**I79_003809 (EH domain-containing protein 4), Cricetulus griseus [G3H0Y9]**

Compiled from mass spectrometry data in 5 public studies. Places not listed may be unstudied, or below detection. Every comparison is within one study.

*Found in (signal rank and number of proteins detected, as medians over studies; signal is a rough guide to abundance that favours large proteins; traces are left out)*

CHO-K1 cells; no. 470 of 4400 (3 studies, 340 to 720)
V79 cells; no. 400 of 2200 (1 study)
CHO-K1GS cells; no. 1600 of 4700 (1 study)

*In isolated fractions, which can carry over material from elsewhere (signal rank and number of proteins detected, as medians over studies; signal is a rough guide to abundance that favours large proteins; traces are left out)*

CHO cells, subcellular fractions pooled; no. 310 of 4600 (1 study)